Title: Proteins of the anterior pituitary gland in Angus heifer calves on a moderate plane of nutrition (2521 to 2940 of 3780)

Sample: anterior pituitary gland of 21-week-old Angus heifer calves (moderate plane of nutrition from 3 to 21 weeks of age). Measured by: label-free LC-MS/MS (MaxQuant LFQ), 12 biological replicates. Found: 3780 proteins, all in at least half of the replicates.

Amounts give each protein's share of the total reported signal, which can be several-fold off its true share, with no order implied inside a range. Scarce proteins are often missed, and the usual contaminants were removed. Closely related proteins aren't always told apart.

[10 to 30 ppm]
  AASDHPPT (Uncharacterized protein) [F1MS62]
  ABCB6 (ABCB6 protein) [A5D7P7]
  ABHD12 (Lysophosphatidylserine lipase ABHD12) [Q08DW9]
  ABRAXAS2 (BRISC complex subunit Abraxas 2) [A6QLR3]
  ACAD9 (Uncharacterized protein) [F1MYE8]
  ACOT2 (Uncharacterized protein) [F1N234]
  ACOX1 (Peroxisomal acyl-coenzyme A oxidase 1) [Q3SZP5]
  ACSL4 (Uncharacterized protein) [F1MBW3]
  ACSS2 (ACSS2 protein) [A7YWF1]
  ADISSP (Adipose-secreted signaling protein) [Q2KIM1]
  ADPGK (ADP-dependent glucokinase) [A2VE47]
  ADSS2 (Adenylosuccinate synthetase isozyme 2) [A7MBG0]
  AGFG1 (Arf-GAP domain and FG repeat-containing protein 1) [Q2TA45]
  AGO3 (Protein argonaute-3) [Q6T5B7]
  AGPAT5 (1-acylglycerol-3-phosphate O-acyltransferase 5 (Lysophosphatidic acid acyltransferase, epsilon)) [Q0IID8]
  AIF1 (Allograft inflammatory factor 1) [Q9BDK2]
  AIFM2 (Ferroptosis suppressor protein 1) [A5PJM4]
  ALCAM (CD166 antigen) [Q9BH13]
  ALDH3B1 (Aldehyde dehydrogenase family 3 member B1) [Q1JPA0]
  ALG5 (Uncharacterized protein) [F1N540]
  AMDHD2 (N-acetylglucosamine-6-phosphate deacetylase) [A7MBC0]
  ANO10 (Anoctamin) [F1MX70]
  AP1S2 (AP-1 complex subunit sigma-2) [Q3ZBS3]
  AP3M1 (AP-3 complex subunit mu-1) [Q24K11]
  AP3S1 (AP-3 complex subunit sigma-1) [Q2YDH6]
  ARF6 (Uncharacterized protein) [G3N3N1]
  ARFGAP2 (ADP-ribosylation factor GTPase-activating protein 2) [A1L520]
  ARGLU1 (Arginine and glutamate-rich protein 1) [Q2TA42]
  ARHGAP12 (ARHGAP12 protein) [A6QPU2]
  ARHGEF1 (Uncharacterized protein) [E1BG38]
  ARHGEF2 (Uncharacterized protein) [F1N1F7]
  ARID1A (Uncharacterized protein) [E1B925]
  ARRB1 (Beta-arrestin-1) [P17870]
  ARRB2 (Beta-arrestin-2) [P32120]
  ATAD3 (ATPase family AAA domain-containing protein 3) [A7YWC4]
  ATE1 (Arginyl-tRNA--protein transferase 1) [E1BI60]
  ATG3 (Ubiquitin-like-conjugating enzyme ATG3) [Q0VCL3]
  ATP2C1 (Calcium-transporting ATPase type 2C member 1) [P57709]
  AVEN (Uncharacterized protein) [E1BMD5]
  AVP (Vasopressin-neurophysin 2-copeptin) [P01180]
  B4GALT4 (UDP-Gal:betaGlcNAc beta 1,4-galactosyltransferase, polypeptide 4) [Q32LF7]
  BABAM2 (BRISC and BRCA1-A complex member 2) [A6QQW8]
  BACC1 (BPTF-associated chromatin complex component 1) [Q32LD1]
  BAX (Apoptosis regulator BAX) [O02703]
  BCAS2 (Breast carcinoma amplified sequence 2) [Q5E9D4]
  BCKDHB (2-oxoisovalerate dehydrogenase subunit beta, mitochondrial) [P21839]
  BID1 (BH3 interacting domain death agonist transcript variant 1) [Q05KI6]
  BORCS5 (BLOC-1-related complex subunit 5) [Q08DP2]
  BZW1 (Uncharacterized protein) [F1MZK4]
  C16orf62 (Uncharacterized protein) [F1MPA1]
  C3orf58 (Divergent protein kinase domain 2A) [E1BNC4]
  C5orf51 (RAB7A interacting MON1-CCZ1 complex subunit 1) [E1BBG4]
  CAMK1 (Calcium/calmodulin-dependent protein kinase I) [Q08DQ1]
  CAPN7 (Uncharacterized protein) [E1BIX3]
  CASP7 (Uncharacterized protein) [F1MD58]
  CAV1 (Caveolin-1) [P79132]
  CCBL1 (Kynurenine aminotransferase 1) [E1BI62]
  CCDC22 (Coiled-coil domain-containing protein 22) [Q1RMI8]
  CCDC93 (Uncharacterized protein) [F1MDJ4]
  CD59 (CD59 molecule, complement regulatory protein) [Q32PA1]
  CEP41 (Centrosomal protein of 41 kDa) [F1MUG2]
  CFAP20 (Cilia- and flagella-associated protein 20) [Q6B857]
  CGGBP1 (Uncharacterized protein) [G3MZ52]
  CHKB (Uncharacterized protein) [G3X782]
  CHMP3 (Charged multivesicular body protein 3) [Q58CS7]
  CHMP5 (Uncharacterized protein) [F1MZV2]
  CLASP1 (Uncharacterized protein) [G3N2Y5]
  CLCC1 (Chloride channel CLIC-like protein 1) [Q1LZF8]
  CMTR1 (Cap-specific mRNA (nucleoside-2'-O-)-methyltransferase 1) [A2VE39]
  CNRIP1 (CB1 cannabinoid receptor-interacting protein 1) [Q17QM9]
  CNTN1 (Contactin-1) [Q28106]
  CNTRL (Uncharacterized protein) [E1BJH3]
  COL4A3 (Collagen alpha-3(IV) chain) [Q28084]
  COL5A2 (Uncharacterized protein) [F1N2Y2]
  COMMD10 (COMMD10 protein) [A4FUB5]
  COMMD2 (COMMD2 protein) [A7YWP6]
  COMMD3 (COMM domain-containing protein 3) [Q3SZ76]
  COPG2 (Coatomer subunit gamma-2) [A2VE21]
  CORO1A (Coronin-1A) [Q92176]
  CPPED1 (Serine/threonine-protein phosphatase CPPED1) [Q58DC0]
  CRELD2 (Protein disulfide isomerase CRELD2) [Q2KIT5]
  CRYZL1 (Quinone oxidoreductase-like protein 1) [Q59A28]
  CTR9 (Uncharacterized protein) [F1N4V2]
  CUX1 (Homeobox protein cut-like) [F1N693]
  CWC15 (Spliceosome-associated protein CWC15 homolog) [Q2KJD3]
  CWF19L1 (Uncharacterized protein) [E1BG07]
  CYRIA (CYFIP-related Rac1 interactor A) [Q17QT7]
  DAD1 (Dolichyl-diphosphooligosaccharide--protein glycosyltransferase subunit DAD1) [Q5E9C2]
  DDX19A (ATP-dependent RNA helicase DDX19A) [Q3ZBV2]
  DDX21 (DDX21 protein) [A4FV23]
  DEGS1 (Sphingolipid delta(4)-desaturase DES1) [Q3ZBY7]
  DHRS4 (Dehydrogenase/reductase SDR family member 4) [Q8SPU8]
  DNAJA3 (DnaJ (Hsp40) homolog, subfamily A, member 3) [A1A4J9]
  DNAJB9 (Uncharacterized protein) [G3MZ88]
  DRG2 (Developmentally-regulated GTP-binding protein 2) [Q58D56]
  DTD1 (D-aminoacyl-tRNA deacylase 1) [Q2T9V8]
  DYNLT3 (DYNLT3 protein) [A6QLR8]
  ECHDC2 (Enoyl-CoA hydratase domain-containing protein 2, mitochondrial) [Q2TBT3]
  ECM1 (ECM1 protein) [A5PJT7]
  ECSOD (Superoxide dismutase) [A3KLR9]
  EFEMP1 (EGF-containing fibulin-like extracellular matrix protein 1) [A2VE41]
  EFL1 (Uncharacterized protein) [E1BH79]
  EIF2B2 (Translation initiation factor eIF2B subunit beta) [Q5E9B4]
  EIF2B3 (Translation initiation factor eIF2B subunit gamma) [A5PJI7]
  EIF2B5 (Uncharacterized protein) [E1BPB3]
  ELP2 (Uncharacterized protein) [E1BEP7]
  EMC8 (ER membrane protein complex subunit 8) [Q32KL5]
  EMSY (Uncharacterized protein) [F1N4A6]
  EPN1 (Uncharacterized protein) [F1N579]
  EPS15 (EPS15 protein) [A5D7I1]
  EPS8 (Uncharacterized protein) [E1BCX9]
  ERAP1 (Aminopeptidase) [F1MU34]
  ERAP2 (Endoplasmic reticulum aminopeptidase 2) [A6QPT7]
  ERGIC2 (ERGIC and golgi 2) [Q0IIJ1]
  ERLIN1 (Uncharacterized protein) [G3N0U8]
  EVL (Uncharacterized protein) [E1BHY1]
  EXOC1 (Uncharacterized protein) [F1MC63]
  EXOC3 (Exocyst complex component 3) [Q0V8C2]
  EXOC7 (Uncharacterized protein) [F1N6V4]
  EXOG (Uncharacterized protein) [E1BAZ9]
  F1N483 (Uncharacterized protein)
  F1N533 (RNA helicase)
  FAAH (Uncharacterized protein) [F1MUV1]
  FAF1 (Fas (TNFRSF6) associated factor 1) [Q29RM7]
  FAHD1 (Oxaloacetate tautomerase FAHD1, mitochondrial) [Q2HJ98]
  FAIM (Fas apoptotic inhibitory molecule 1) [Q0IIF6]
  FAM129A (Niban apoptosis regulator 1) [F1N2F1]
  FAM45A (DENN domain containing 10) [E1BF38]
  FBLL1 (Uncharacterized protein) [G3MX53]
  FGF2 (Fibroblast growth factor 2) [P03969]
  FKBP7 (Peptidylprolyl isomerase) [A6QPJ6]
  FLJ10803 (Uncharacterized protein FLJ10803) [Q3T081]
  FMNL2 (Uncharacterized protein) [G3N135]
  FN3K (Uncharacterized protein) [F1MK10]
  FNTA (Protein farnesyltransferase/geranylgeranyltransferase type-1 subunit alpha) [P29702]
  FTO (FTO protein) [A5D798]
  FUT8 (Alpha-(1,6)-fucosyltransferase) [Q9N0W2]
  G5E6K7 (Uncharacterized protein)
  GET4 (Golgi to ER traffic protein 4 homolog) [Q0P5I8]
  GFRA1 (GFRA1 protein) [A7YY41]
  GGACT (Gamma-glutamylaminecyclotransferase) [Q0VFX9]
  GJA1 (Gap junction alpha-1 protein) [P18246]
  GLTP (Glycolipid transfer protein) [P68265]
  GOLM1 (Uncharacterized protein) [E1BLA8]
  GOPC (Uncharacterized protein) [E1BAX1]
  GORASP1 (Uncharacterized protein) [G3N105]
  GPD1L (Glycerol-3-phosphate dehydrogenase) [A6QQR7]
  GPLD1 (Phosphatidylinositol-glycan-specific phospholipase D) [P80109]
  GSK3B (Glycogen synthase kinase-3 beta) [G3N1T2]
  GSR (Uncharacterized protein) [E1BKZ1]
  H6PD (Uncharacterized protein) [F1MM13]
  HDGFRP2 (Hepatoma-derived growth factor-related protein 2) [F1MT65]
  HDHD1A (Haloacid dehalogenase-like hydrolase domain containing 1A) [Q2KJ86]
  HERC4 (Uncharacterized protein) [E1BAV2]
  HEXD (Hexosaminidase D) [A6QNR0]
  HPCAL1 (Hippocalcin-like protein 1) [P29105]
  HS1BP3 (Uncharacterized protein) [F1MK38]
  HS2ST1 (Heparan sulfate 2-O-sulfotransferase 1) [F1MYF5]
  HSD17B6 (17-beta-hydroxysteroid dehydrogenase type 6) [Q3T001]
  HSDL1 (Inactive hydroxysteroid dehydrogenase-like protein 1) [A5PJF6]
  HSPA12B (HSPA12B protein) [A6QLJ2]
  HSPB8 (Heat shock protein beta-8) [Q5EAC9]
  HTRA2 (Serine protease HTRA2, mitochondrial) [A0JNK3]
  IGSF8 (Uncharacterized protein) [F1MTR4]
  IK (IK protein) [A4FUY8]
  IKBIP (Inhibitor of nuclear factor kappa-B kinase-interacting protein) [A2VE53]
  ILVBL (2-hydroxyacyl-CoA lyase 2) [A6QQT9]
  IPO9 (Uncharacterized protein) [G5E567]
  IRF2BP1 (Uncharacterized protein) [F1MEW7]
  IRF2BP2 (Uncharacterized protein) [G3MXD0]
  IRGQ (Uncharacterized protein) [E1BFZ0]
  ISCU (Iron-sulfur cluster scaffold homolog (E. coli)) [Q17QE6]
  ISLR (Immunoglobulin superfamily containing leucine-rich repeat protein) [A4IFA6]
  ISOC2 (Isochorismatase domain-containing protein 2) [Q32KX0]
  ITFG1 (Integrin alpha FG-GAP repeat containing 1) [Q2TBX9]
  ITGA6 (Uncharacterized protein) [E1BFQ6]
  ITPR3 (Inositol 1,4,5-trisphosphate-gated calcium channel ITPR3) [Q8WN95]
  IWS1 (Uncharacterized protein) [E1BFW2]
  KHDRBS3 (KHDRBS3 protein) [A4FV24]
  KIAA1217 (Uncharacterized protein) [F1MLS8]
  KIF2A (Kinesin-like protein KIF2A) [Q2NL05]
  KIF3A (Kinesin-like protein) [E1B999]
  KLC3 (Kinesin light chain 3) [Q2TBQ9]
  L2HGDH (L-2-hydroxyglutarate dehydrogenase, mitochondrial) [A7MBI3]
  LAMTOR4 (Ragulator complex protein LAMTOR4) [Q2M2U3]
  LARP1 (Uncharacterized protein) [F1MZU1]
  LAS1L (LAS1L protein) [A6QP94]
  LEMD2 (Uncharacterized protein) [E1B828]
  LGALS3BP (Galectin-3-binding protein) [A7E3W2]
  LGALSL (Galectin) [E1BKC9]
  LLGL1 (Lethal(2) giant larvae protein homolog 1) [Q8MKF0]
  LLGL2 (Uncharacterized protein) [F1N3Z3]
  LOC508098 (Artiodactyl-specific sub-telomeric protein) [B3VNC2]
  LOC512486 (Guanylate binding protein 1) [F1MY62]
  LOC521224 (Uncharacterized protein) [F1N4Y6]
  LRRC40 (Uncharacterized protein) [F1MHE7]
  LRRC57 (Uncharacterized protein) [F6Q0Z5]
  LRRFIP1 (LRRFIP1 protein) [A6QP40]
  LUC7L3 (Luc7-like protein 3) [Q3SX41]
  MACROD1 (ADP-ribose glycohydrolase MACROD1) [Q2KHU5]
  MAGED2 (Melanoma antigen family D, 2) [Q17QL4]
  MAP2K6 (Dual specificity mitogen-activated protein kinase kinase 6) [Q5E9X2]
  MAPK10 (Mitogen-activated protein kinase) [A4FV00]
  MAPK13 (Mitogen-activated protein kinase 13) [Q3T0N5]
  MCRIP1 (Mapk-regulated corepressor-interacting protein 1) [A8E4M4]
  MELTF (Uncharacterized protein) [E1BG25]
  MEST (Mesoderm-specific transcript homolog protein) [Q2HJM9]
  MGST1 (Microsomal glutathione S-transferase 1) [Q64L89]
  MMS19 (MMS19 nucleotide excision repair protein homolog) [E1BP36]
  MOBKL1B (MOB1, Mps One Binder kinase activator-like 1B (Yeast)) [Q0VCJ5]
  MOCS3 (Adenylyltransferase and sulfurtransferase MOCS3) [A1A4L8]
  MRI1 (Methylthioribose-1-phosphate isomerase) [Q2NL31]
  MT-ND5 (NADH-ubiquinone oxidoreductase chain 5) [P03920]
  MTURN (Maturin) [A7MBJ1]
  MTX3 (Uncharacterized protein) [F1MRE1]
  MUSTN1 (Musculoskeletal embryonic nuclear protein 1) [Q32KU9]
  NAA50 (N-alpha-acetyltransferase 50) [Q0IIJ0]
  NAAA (Uncharacterized protein) [F1MN16]
  NADK2 (NAD kinase 2, mitochondrial) [F1MV80]
  NADSYN1 (Glutamine-dependent NAD(+) synthetase) [Q3ZBF0]
  NAE1 (NEDD8-activating enzyme E1 regulatory subunit) [E1B8X4]
  NCBP2 (Nuclear cap-binding protein subunit 2) [Q3ZBJ1]
  NCSTN (Uncharacterized protein) [F1MT12]
  NDUFB11 (NADH dehydrogenase [ubiquinone] 1 beta subcomplex subunit 11, mitochondrial) [Q8HXG5]
  NDUFB5 (NADH dehydrogenase [ubiquinone] 1 beta subcomplex subunit 5, mitochondrial) [Q02380]
  NEDD4L (E3 ubiquitin-protein ligase) [F1MJ09]
  NEK9 (Uncharacterized protein) [F1MM88]
  NELFB (Uncharacterized protein) [G5E5S2]
  NES (Uncharacterized protein) [F1MQ21]
  NFIX (Nuclear factor 1) [F1MCB7]
  NFS1 (NFS1 protein) [A5PKG4]
  NHP2 (H/ACA ribonucleoprotein complex subunit 2) [Q5E950]
  NIT2 (Omega-amidase NIT2) [Q2T9R6]
  NLN (Neurolysin, mitochondrial) [A2VDQ5]
  NME5 (Uncharacterized protein) [E1BDQ6]
  NPC1 (NPC1 protein) [B0JYK2]
  NPPC (C-type natriuretic peptide) [P55206]
  NQO2 (NAD(P)H dehydrogenase, quinone 2) [Q3SZT2]
  NRBP1 (Nuclear receptor binding protein 1) [Q08DY5]
  NTPCR (Cancer-related nucleoside-triphosphatase homolog) [Q1LZ78]
  NUBP2 (Cytosolic Fe-S cluster assembly factor NUBP2) [Q3MHY6]
  NUDT5 (Uncharacterized protein) [F1MMR8]
  NUP107 (Uncharacterized protein) [E1BDU0]
  NUP160 (Uncharacterized protein) [F1MZR0]
  NUP35 (NUP35 protein) [A6QPZ3]
  NUP85 (Nuclear pore complex protein Nup85) [Q3ZC98]
  NUP88 (Nucleoporin 88kDa) [Q3SZ56]
  NXF1 (Nuclear RNA export factor 1) [Q1RMS5]
  OAS1Y (2'-5' oligoadenylate synthase) [F1MV66]
  OGFOD3 (Uncharacterized protein) [E1BJS1]
  OGT (OGT protein) [A5D7G1]
  OSBPL6 (Oxysterol-binding protein) [F1N4V9]
  OXT (Oxytocin-neurophysin 1) [P01175]
  P3H3 (Uncharacterized protein) [E1BBC6]
  PACS1 (Uncharacterized protein) [E1BG62]
  PACSIN1 (Protein kinase C and casein kinase substrate in neurons protein 1) [A7MBI0]
  PADI2 (Uncharacterized protein) [F1N048]
  PAK3 (Uncharacterized protein) [E1B7J7]
  PALM (Uncharacterized protein) [F1N3Q4]
  PAPSS2 (Uncharacterized protein) [F1N085]
  PARS2 (Uncharacterized protein) [F1MHD4]
  PCYT1A (PCYT1A protein) [Q2KIR5]
  PDCD11 (Protein RRP5 homolog) [A7MB10]
  PDE4DIP (Cardiomyopathy-associated protein 2) [A6QNS7]
  PDLIM7 (PDZ and LIM domain protein 7) [Q3SX40]
  PDS5A (Uncharacterized protein) [E1BKG4]
  PEF1 (PEF1 protein) [A5D7S6]
  PFKFB2 (6-phosphofructo-2-kinase/fructose-2,6-bisphosphatase 2) [P26285]
  PGLYRP2 (Uncharacterized protein) [E1BH94]
  PHF2 (Uncharacterized protein) [F1MH71]
  PHF5A (PHF5A protein) [A4FV59]
  PIGT (Uncharacterized protein) [F1N4W0]
  PIK3R4 (PIK3R4 protein) [A6QLW1]
  PIP4K2C (Phosphatidylinositol 5-phosphate 4-kinase type-2 gamma) [Q0P5F7]
  PKP2 (Uncharacterized protein) [F1N7H1]
  PMPCB (Mitochondrial-processing peptidase subunit beta) [Q3SZ71]
  PNPT1 (Uncharacterized protein) [E1BIQ0]
  POLR1C (DNA-directed RNA polymerases I and III subunit RPAC1) [Q32L22]
  POLR2C (DNA-directed RNA polymerase II subunit RPB3) [Q3T0Q3]
  POLR2H (DNA-directed RNA polymerases I, II, and III subunit RPABC3) [F2Z4H3]
  PPIL4 (Uncharacterized protein) [F1N6W2]
  PPM1A (Protein phosphatase 1A) [O62829]
  PPP2R5E (Serine/threonine-protein phosphatase 2A 56 kDa regulatory subunit epsilon isoform) [A4FV68]
  PPP4R2 (Uncharacterized protein) [F1N3Z8]
  PPP4R3A (Uncharacterized protein) [F6R1L1]
  PRKCB (Protein kinase C beta type) [P05126]
  PRPF38A (Pre-mRNA-splicing factor 38A) [Q0P5I6]
  PRUNE1 (Exopolyphosphatase PRUNE1) [Q5E9Y6]
  PRXL2A (Peroxiredoxin-like 2A) [Q3ZBK2]
  PSMD10 (Proteasome (Prosome, macropain) 26S subunit, non-ATPase, 10) [Q2KI59]
  PSMG2 (Proteasome assembly chaperone 2) [Q2NL24]
  PTK7 (Uncharacterized protein) [F1MWK8]
  PTPN2 (Tyrosine-protein phosphatase non-receptor type) [A5D982]
  PTPRA (Receptor-type tyrosine-protein phosphatase) [E1BPA0]
  PURB (Uncharacterized protein) [G3N0W8]
  QNG1 (Queuosine 5'-phosphate N-glycosylase/hydrolase) [Q1JP73]
  RAB11FIP1 (Uncharacterized protein) [E1BKQ2]
  RAB33B (RAB33B protein) [A4FUD7]
  RAB8B (Ras-related protein Rab-8B) [Q2HJI8]
  RAB9A (RAB9A, member RAS oncogene family) [Q08DW1]
  RABEPK (Rab9 effector protein with kelch motifs) [Q5EA50]
  RAD23A (UV excision repair protein RAD23 homolog A) [A3KMV2]
  RALB (RALB protein) [A5D977]
  RAP1B (Ras-related protein Rap-1b) [P61223]
  RASA1 (Ras GTPase-activating protein 1) [P09851]
  RBM15 (Uncharacterized protein) [E1BFX6]
  RBM22 (Pre-mRNA-splicing factor RBM22) [Q3B7L8]
  RBM45 (RBM45 protein) [Q3MHF0]
  RELA (NF-kappaB transcription factor p65 subunit) [A1XG22]
  REXO2 (Oligoribonuclease, mitochondrial) [A2VE52]
  RNASET2 (RNASET2 protein) [Q0III8]
  RNF214 (Uncharacterized protein) [F1MLH7]
  ROGDI (Protein rogdi homolog) [Q148F6]
  RPA3 (Replication protein A3, 14kDa) [Q3SZ11]
  RPAP3 (Uncharacterized protein) [F1N0V7]
  RPF2 (Ribosome production factor 2 homolog) [Q2YDN6]
  RPRD1A (Regulation of nuclear pre-mRNA domain-containing protein 1A) [Q0P5J9]
  RRM1 (Ribonucleoside-diphosphate reductase) [F1MSF1]
  RTN4IP1 (NAD(P)H oxidoreductase RTN4IP1, mitochondrial) [Q0VC50]
  SAPS3 (SAPS3 protein) [A7Z051]
  SARDH (Uncharacterized protein) [E1BB28]
  SDF2L1 (Stromal cell-derived factor 2-like protein 1) [Q3T083]
  SEC24A (Protein transport protein Sec24A) [A6QNT8]
  SEC62 (Uncharacterized protein) [F1MUP3]
  SELENOM (Uncharacterized protein) [E1BKK9]
  SERPINA5 (Plasma serine protease inhibitor) [Q9N2I2]
  SF3B4 (Uncharacterized protein) [F1MWR2]
  SF3B5 (Splicing factor 3B subunit 5) [Q56K13]
  SGSM2 (Uncharacterized protein) [G3MXN3]
  SH3BGRL2 (SH3 domain-binding glutamic acid-rich-like protein 2) [A4IFC4]
  SH3GL1 (Endophilin-A2) [Q2KJA1]
  SIRT5 (NAD-dependent protein deacylase sirtuin-5, mitochondrial) [Q3ZBQ0]
  SKIV2L2 (Uncharacterized protein) [F1MJX4]
  SLC25A20 (Solute carrier family 25 (Carnitine/acylcarnitine translocase), member 20) [Q3SZA4]
  SLC27A1 (Long-chain fatty acid transport protein 1) [Q3ZKN0]
  SLC9A1 (Sodium/hydrogen exchanger 1) [Q28036]
  SMARCB1 (SWI/SNF-related matrix-associated actin-dependent regulator of chromatin subfamily B member 1) [Q5BIN2]
  SNAP23 (Synaptosomal-associated protein) [Q2T9M8]
  SNX18 (Sorting nexin) [A4IFN6]
  SNX27 (Sorting nexin-27) [A5PKA5]
  SORL1 (Uncharacterized protein) [E1BPZ1]
  SPATS2L (Uncharacterized protein) [F1MQ26]
  SPON1 (Spondin-1) [Q9GLX9]
  SRBD1 (Uncharacterized protein) [E1BIF3]
  SRP9 (Signal recognition particle 9kDa) [Q2NKU2]
  SRPK2 (Uncharacterized protein) [F1MNS2]
  SSH3 (Uncharacterized protein) [F1MI92]
  STAG1 (Uncharacterized protein) [F1MC39]
  STAMBP (STAM binding protein) [Q17QR2]
  STAT5A (Signal transducer and activator of transcription 5A) [Q95115]
  STRN (Uncharacterized protein) [E1BFB3]
  STXBP2 (Uncharacterized protein) [F1MHC2]
  SUN1 (Sad1 and UNC84 domain containing 1) [G3MWU2]
  SVIL (Supervillin) [O46385]
  SYAP1 (Synapse associated protein 1, SAP47 homolog (Drosophila)) [Q3T161]
  SYNE1 (Uncharacterized protein) [F1MGT1]
  SYP (Synaptophysin) [P20488]
  SYT17 (Uncharacterized protein) [F1ML70]
  SYT7 (Uncharacterized protein) [F1N4J4]
  SYVN1 (Uncharacterized protein) [E1BAK9]
  TAPBP (TAP binding protein (Tapasin)) [Q2NL04]
  TAX1BP3 (Tax1 (Human T-cell leukemia virus type I) binding protein 3) [Q3ZCD3]
  TBC1D17 (Uncharacterized protein) [F1N196]
  TBC1D23 (Uncharacterized protein) [F1MU30]
  TBC1D8B (TBC1 domain family member 8B) [F1MSJ6]
  TBC1D9B (Uncharacterized protein) [F1MS54]
  TBCE (Tubulin-specific chaperone E) [Q32KS0]
  TCAF2 (TRPM8 channel-associated factor 2) [A6QLU7]
  TEX10 (Uncharacterized protein) [F1MND3]
  TFCP2 (TFCP2 protein) [A4FUY6]
  THEM6 (Protein THEM6) [A6H707]
  TIMM21 (Mitochondrial import inner membrane translocase subunit Tim21) [Q3SZV6]
  TMCO1 (Calcium load-activated calcium channel) [Q3T0N3]
  TMEM214 (Transmembrane protein 214) [A4FV45]
  TMEM30A (Cell cycle control protein 50A) [Q17QL5]
  TMX2 (Thioredoxin-related transmembrane protein 2) [Q2TBU2]
  TNPO3 (TNPO3 protein) [A5D7C4]
  TPRG1L (Tumor protein p63-regulated gene 1-like protein) [Q32LJ4]
  TRAPPC3 (Trafficking protein particle complex subunit) [F1N5V9]
  TRAPPC4 (Trafficking protein particle complex subunit 4) [Q2TBL9]
  TRIM32 (Tripartite motif-containing 32) [Q0VCP5]
  TTC1 (Tetratricopeptide repeat protein 1) [Q3ZBR5]
  TUBA1C (Tubulin alpha-1C chain) [Q3ZCJ7]
  TUBGCP2 (Gamma-tubulin complex component) [A5D7P5]
  UACA (Uveal autoantigen with coiled-coil domains and ankyrin repeats protein) [Q8HYY4]
  UAP1 (Uncharacterized protein) [F1MJP7]
  UBA7 (UBA7 protein) [Q5GF34]
  UBE2Z (Uncharacterized protein) [F1N1X8]
  UBE3A (UBE3A protein) [A4IFN7]
  UBE4A (Ubiquitin conjugation factor E4 A) [A5PKG6]
  UBL4A (Ubiquitin-like 4A) [Q3SZ34]
  UBL5 (Ubiquitin-like protein 5) [Q3T0Z3]
  UBR1 (Uncharacterized protein) [E1BIW0]
  UCK1 (Uridine-cytidine kinase 1) [Q0P5A4]
  UGDH (UDP-glucose 6-dehydrogenase) [P12378]
  UPF2 (Uncharacterized protein) [F1MQ83]
  USP48 (Uncharacterized protein) [E1BF92]
  VAC14 (Protein VAC14 homolog) [A2VE70]
  VAMP7 (Vesicle-associated membrane protein 7) [Q17QI5]
  VBP1 (Prefoldin subunit 3) [Q2TBX2]
  VPS16 (Vacuolar protein sorting-associated protein 16 homolog) [Q5E9L7]
  VPS25 (Vacuolar protein-sorting-associated protein 25) [Q5E9A6]
  VPS28 (Vacuolar protein sorting-associated protein 28 homolog) [Q3T178]
  VPS33A (Uncharacterized protein) [F1MT37]
  WASHC1 (WASH complex subunit 1) [A7Z063]
  WBP11 (Uncharacterized protein) [E1BNM6]
  WBP2 (Uncharacterized protein) [E1BGX4]
  WDR13 (WDR13 protein) [Q08D81]
  WDR18 (WD repeat-containing protein 18) [Q3SZD4]
  WDR91 (WD repeat-containing protein 91) [Q2HJE1]
  WIPI2 (WD repeat domain, phosphoinositide interacting 2) [Q2KJ60]
  WNK1 (Uncharacterized protein) [E1BN63]
  XRN2 (Uncharacterized protein) [F1MKX7]
  YIF1A (Protein YIF1A) [Q3T196]
  YIPF3 (Protein YIPF) [Q0VC12]
  YIPF4 (Protein YIPF) [F1MHD7]
  YTHDC1 (Uncharacterized protein) [F1MIW9]
  ZC3H14 (Zinc finger CCCH domain-containing protein 14) [Q3ZC82]
  ZC3H18 (Uncharacterized protein) [E1BC96]
  ZC3HAV1 (Uncharacterized protein) [E1BCF8]